**Macaca fascicularis NADK2, NAD kinase 2, mitochondrial [A0A2K5WXJ1]**

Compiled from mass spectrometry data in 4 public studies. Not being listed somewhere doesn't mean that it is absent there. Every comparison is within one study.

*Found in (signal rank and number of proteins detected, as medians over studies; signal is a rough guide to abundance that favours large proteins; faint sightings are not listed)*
- liver | no. 460 of 4300 (1 study)
- spinal cord | no. 1200 of 5200 (1 study)
- cerebral cortex | no. 1600 of 5300 (1 study)
- sperm | no. 970 of 1500 (1 study)

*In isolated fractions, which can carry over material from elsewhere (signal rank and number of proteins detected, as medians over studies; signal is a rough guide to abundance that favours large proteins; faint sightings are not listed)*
- cerebral cortex, synaptosomes | no. 1700 of 7900 (1 study)